B2RAW0, cDNA, FLJ95154, highly similar to Homo sapiens disabled homolog 2, mitogen-responsive phosphoprotein (Drosophila) (DAB2), mRNA, Homo sapiens

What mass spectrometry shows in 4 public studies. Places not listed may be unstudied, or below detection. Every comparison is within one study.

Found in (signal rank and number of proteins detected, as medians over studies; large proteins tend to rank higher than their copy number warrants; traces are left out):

- gingival fibroblasts (Homo sapiens with Human alphaherpesvirus 1); #540 of 5200 (1 study)
- coronary artery smooth muscle cells; #650 of 3600 (2 studies, 500 to 790)
- hTERT-BJ-5ta fibroblasts; #940 of 2300 (1 study)

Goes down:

- human gingival fibroblasts cultured in vitro | HSV-1 infection 36 h vs 0 h | 1.5× (n=3)
- human gingival fibroblasts cultured in vitro | HSV-1 infection 48 h vs 0 h | 1.6× (n=3)
- human gingival fibroblasts cultured in vitro | HSV-1 infection 72 h vs 0 h | 1.8× (n=3)